ATP-dependent RNA helicase, putative (LDBPK_310260), Leishmania donovani

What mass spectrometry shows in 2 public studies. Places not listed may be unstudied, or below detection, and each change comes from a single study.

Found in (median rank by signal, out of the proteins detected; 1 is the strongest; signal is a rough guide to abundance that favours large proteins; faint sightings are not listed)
* cultured cells [rank 820 of 5800 (2 studies, 600 to 1000)]
* axenic amastigotes [rank 1600 of 2500 (1 study)]

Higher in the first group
* 48 h spermidine starvation vs spermidine-supplemented 0 h — Leishmania donovani spermidine synthase deletion (del-spdsyn) promastigotes — 1.3× (n=3)